Title: ZW10 Centromere/kinetochore protein zw10 in Bos taurus [Q0P5L6]

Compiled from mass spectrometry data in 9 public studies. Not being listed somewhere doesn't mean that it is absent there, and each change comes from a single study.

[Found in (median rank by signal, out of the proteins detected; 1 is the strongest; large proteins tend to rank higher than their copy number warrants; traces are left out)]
  4-6 cell embryo; rank 570 of 1600 (1 study)
  granulosa cells; rank 1000 of 4100 (1 study)
  8-12 cell embryo; rank 660 of 1600 (1 study)
  embryo; rank 750 of 1700 (1 study)
  anterior pituitary; rank 1600 of 3800 (1 study)
  MDBK cells; rank 1600 of 3100 (1 study)
  myoblasts; rank 2000 of 4800 (1 study)
  MDBK cells (Bos taurus with Caprine alphaherpesvirus 1); rank 1600 of 3100 (1 study)
  arcuate nucleus; rank 1900 of 4300 (1 study)
  kidney; rank 2100 of 5200 (1 study)
  testis; rank 3100 of 4400 (1 study)